# Donson – Protein downstream neighbor of Son in Mus musculus [Q9QXP4]

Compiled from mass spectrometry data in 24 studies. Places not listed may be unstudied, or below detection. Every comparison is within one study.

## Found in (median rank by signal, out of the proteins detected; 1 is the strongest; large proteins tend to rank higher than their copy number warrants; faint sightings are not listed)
  round spermatids [rank 2000 of 6100 (2 studies, 1700 to 2200)]
  spermatocytes [rank 2900 of 7000 (1 study)]
  activated CD4+ T cells [rank 2800 of 4800 (1 study)]
  testis [rank 3700 of 7200 (4 studies, 2300 to 5700)]
  Th2 cells [rank 4400 of 7200 (1 study)]
  spermatogonia [rank 4500 of 7300 (1 study)]
  lymph node T cells [rank 4400 of 7000 (1 study)]
  CD8+ T cells [rank 4500 of 6900 (4 studies, 4000 to 4900)]
  Hepa 1-6 cells [rank 4900 of 7800 (1 study)]

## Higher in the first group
  B cells purified from lymph nodes of adult C57BL/6 mice; anti-CD40 + IL-4 (40 h) vs naive: quantified only in CD40 + IL-4 (n=3)
  B cells purified from lymph nodes of adult C57BL/6 mice; anti-IgM + anti-CD40 (40 h) vs naive: quantified only in IgM + CD40 (n=3)
  B cells purified from lymph nodes of adult C57BL/6 mice; anti-IgM + anti-CD40 + IL-4 (40 h) vs naive: quantified only in IgM + CD40 + IL-4 (n=3)
  B cells purified from lymph nodes of adult C57BL/6 mice; anti-IgM + IL-4 (40 h) vs naive: quantified only in IgM + IL-4 (n=3)
  primary CD4+ T cells from mice transduced with a Foxk1 vector vs primary CD4+ T cells from mice transduced with an empty vector; FOXK1 overexpression vs empty vector, non-stimulated: 1.5-fold (n=4)
  primary CD4+ T cells from mice transduced with a Foxk1 vector vs primary CD4+ T cells from mice transduced with an empty vector; FOXK1 overexpression vs empty vector, both activated with CD3/CD28 for 24 h: 1.6-fold (n=4)
  primary CD4+ T cells from mice transduced with a Foxk1 vector vs primary CD4+ T cells from mice transduced with an empty vector; FOXK1 overexpression vs empty vector, both activated with CD3/CD28 for 48 h: 1.8-fold (n=4)
  activated OT-1 CD8 T cells expanded in culture from mouse lymph nodes, fixed and sorted by cell cycle phase; late G1 (high phospho-Rb) vs G0/early G1 (low phospho-Rb): 1.7-fold (n=3)
  CD8+ T cells from wild-type mice; CD3/CD28 stimulation for 48 h vs not stimulated, Foxk1 knockout: 9.6-fold (n=4)
  oocytes isolated from mouse ovaries; postnatal day 5 vs day 2: 28-fold (n=6)
  oocytes isolated from mouse ovaries; postnatal day 10 vs day 5: 1.9-fold (n=6)
  oocytes isolated from mouse ovaries; postnatal day 15 vs day 10: 1.6-fold (n=6)
  sorted male germ cells from mouse testis; early diplotene vs late pachytene spermatocytes: 2.3-fold (n=3)

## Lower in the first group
  primary B cells from mouse lymph nodes, activated in culture; rapamycin vs no rapamycin, both with anti-IgM + anti-CD40 + IL-4: quantified only in IgM+CD40+IL-4 (n=3)
  subcellular fractions of mouse Ba/F3 cells expressing FLT3-ITD in the juxtamembrane domain; midostaurin (100 nM, 24 h) vs untreated: 5.7-fold (n=3)
  tibial bone marrow of adult male C57BL/6JCrl mice; adenine-induced chronic kidney disease vs control diet, both vehicle-treated: 1.6-fold (n=5)
  cultured Kras-driven mouse cancer cells (PMXS vector control line); 24 h starvation vs untreated: 1.6-fold (n=3)
  mouse EPP2 pancreatic cancer cells with doxycycline-induced Cas9; Ctu1 knockout vs control, both with 50 nM rapamycin: 1.6-fold (n=5)
  mouse EPP2 pancreatic cancer cells with doxycycline-induced Cas9; 50 nM rapamycin (40 h) vs DMSO in Ctu1 knockout cells: 1.9-fold (n=5)

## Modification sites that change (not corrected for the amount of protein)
  S9 phosphorylation (Q9QXP4): mouse embryonic stem cells grown in SILAC medium; cisplatin (5 µM, 4 h) vs untreated: 1.8-fold lower (n=6)